# Roseburia intestinalis atpG ATP synthase gamma chain

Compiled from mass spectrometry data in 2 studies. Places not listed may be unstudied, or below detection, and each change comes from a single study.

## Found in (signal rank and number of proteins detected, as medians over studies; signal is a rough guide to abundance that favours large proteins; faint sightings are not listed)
cultured cells  rank 140 of 1600 (2 studies, 47 to 230)

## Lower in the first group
duloxetine vs DMSO control — Roseburia intestinalis cultures grown anaerobically in mGAM medium — 1.4× (n=3)
duloxetine plus isosteviol vs DMSO control — Roseburia intestinalis cultures grown anaerobically in mGAM medium — 1.7× (n=3)